## AGL, Glycogen debranching enzyme in Bos taurus

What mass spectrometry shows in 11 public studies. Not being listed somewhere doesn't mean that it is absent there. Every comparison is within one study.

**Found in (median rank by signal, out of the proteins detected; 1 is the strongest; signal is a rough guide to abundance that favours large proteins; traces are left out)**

• longissimus thoracis muscle: rank 34 of 600 (1 study)
• skeletal muscle: rank 62 of 580 (2 studies, 45 to 78)
• arcuate nucleus: rank 390 of 4300 (1 study)
• kidney: rank 910 of 5200 (1 study)
• anterior pituitary: rank 1000 of 3800 (1 study)
• granulosa cells: rank 1100 of 4100 (1 study)
• submandibular gland: rank 1000 of 3100 (1 study)
• rumen epithelium: rank 1500 of 3000 (1 study)
• myoblasts: rank 2900 of 4800 (1 study)

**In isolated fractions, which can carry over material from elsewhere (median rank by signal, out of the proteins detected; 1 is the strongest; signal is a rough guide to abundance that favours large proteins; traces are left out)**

• liver, membranes: rank 54 of 1000 (1 study)

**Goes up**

• conventional differentiation medium vs undifferentiated myoblasts in myoblast medium, in primary bovine myoblast lines derived from skeletal muscle and expanded in culture: 1.8-fold (n=2)